TXB3

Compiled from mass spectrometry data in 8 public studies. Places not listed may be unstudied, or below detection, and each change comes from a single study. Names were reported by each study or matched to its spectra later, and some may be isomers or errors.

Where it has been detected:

* blood serum (Mus musculus) | 3 studies
* blood plasma (Homo sapiens) | 1 study
* feces (Homo sapiens) | 1 study
* blood serum (Macaca fascicularis) | 1 study
* hepatic portal vein serum (Macaca fascicularis) | 1 study
* liver (Macaca fascicularis) | 1 study
* blood plasma (Mus musculus) | 1 study
* blood plasma (Rattus norvegicus) | 1 study

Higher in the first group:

* EPA-FFA vs control diet — tumor-adjacent normal colon of male F344 Pirc rats — 3.6× (n=7)
* low-dose TP-252 vs control diet — tumor-adjacent normal colon of male F344 Pirc rats — 7.3× (n=7)
* high-dose TP-252 vs control diet — tumor-adjacent normal colon of male F344 Pirc rats — 10× (n=7)
* high-dose TP-252 plus naproxen vs control diet — tumor-adjacent normal colon of male F344 Pirc rats — 3.5× (n=7)

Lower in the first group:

* high-dose TP-252 plus naproxen vs high-dose TP-252 alone — tumor-adjacent normal colon of male F344 Pirc rats — 2.4× (n=7)